**YCR023C (Major facilitator superfamily domain-containing protein YCR023C), Saccharomyces cerevisiae [P25351]**

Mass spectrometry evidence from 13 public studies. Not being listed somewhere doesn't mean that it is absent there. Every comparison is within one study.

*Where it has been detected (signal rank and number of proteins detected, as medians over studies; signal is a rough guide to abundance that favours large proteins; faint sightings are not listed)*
- cultured cells  rank 2600 of 4300 (5 studies, 950 to 3000)

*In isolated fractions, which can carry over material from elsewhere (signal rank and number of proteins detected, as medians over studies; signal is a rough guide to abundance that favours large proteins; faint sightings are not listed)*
- cultured cells, vacuolar membrane  rank 320 of 2600 (1 study)
- cultured cells, ER membranes, Elo3 immunoisolation  rank 450 of 2100 (1 study)
- cultured cells, vacuoles  rank 350 of 1200 (3 studies, 310 to 550)
- cultured cells, ER membranes, Rtn1 immunoisolation  rank 480 of 2300 (1 study)

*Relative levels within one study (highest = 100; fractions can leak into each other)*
- fractions of cultured cells: ER membranes, Rtn1 immunoisolation 100, carbonate-washed membranes 49, crude membranes 21, whole 11

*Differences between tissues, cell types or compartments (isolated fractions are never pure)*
- Elo3-isolated ER membranes vs whole cell lysate [Saccharomyces cerevisiae cells expressing Elo3 bait grown in SCD complete medium]: 15x higher (n=3)
- Rtn1-isolated ER membranes vs whole cell lysate [Saccharomyces cerevisiae cells expressing Rtn1 bait grown in SCD complete medium]: 12x higher (n=3)

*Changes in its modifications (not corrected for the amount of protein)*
- S313 phosphorylation (P25351): rapamycin for 1 h vs untreated, in npr1 deletion cells [Saccharomyces cerevisiae cells grown in synthetic dextrose complete medium]: 1.5x lower (n=3)
- S313 phosphorylation (P25351): starvation vs exponential growth [Saccharomyces cerevisiae BY4741 cells]: 4.1x lower (n=2)
- S321 phosphorylation (P25351): rapamycin for 1 h vs untreated, in npr1 deletion cells [Saccharomyces cerevisiae cells grown in synthetic dextrose complete medium]: 2.2x lower (n=3)
- S321 phosphorylation (P25351): nitrogen starvation vs exponential growth, wild type [Saccharomyces cerevisiae wild-type cells grown in synthetic dextrose complete medium]: 1.7x lower (n=6)
- S321 phosphorylation (P25351): starvation vs exponential growth [Saccharomyces cerevisiae BY4741 cells]: quantified only in Exponential (n=2)
- S599 phosphorylation (P25351): nitrogen starvation vs exponential growth, wild type [Saccharomyces cerevisiae wild-type cells grown in synthetic dextrose complete medium]: 1.8x lower (n=6)
- S600 phosphorylation (P25351): nitrogen starvation vs exponential growth, wild type [Saccharomyces cerevisiae wild-type cells grown in synthetic dextrose complete medium]: 1.7x lower (n=6)
- S603 phosphorylation (P25351): nitrogen starvation vs exponential growth, wild type [Saccharomyces cerevisiae wild-type cells grown in synthetic dextrose complete medium]: 1.5x lower (n=6)
- S605 phosphorylation (P25351): nitrogen starvation vs exponential growth, wild type [Saccharomyces cerevisiae wild-type cells grown in synthetic dextrose complete medium]: 2.1x higher (n=6)